**Sus scrofa XPO4 (Exportin-4)**

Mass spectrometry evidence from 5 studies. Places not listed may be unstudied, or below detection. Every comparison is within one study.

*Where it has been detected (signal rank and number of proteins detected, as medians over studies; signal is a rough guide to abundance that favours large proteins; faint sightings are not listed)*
* liver; no. 2100 of 5600 (1 study)
* pancreas; no. 3000 of 6500 (2 studies, 2200 to 3800)
* cerebral cortex; no. 3200 of 4600 (1 study)
* pancreatic ductal organoids; no. 5500 of 8300 (1 study)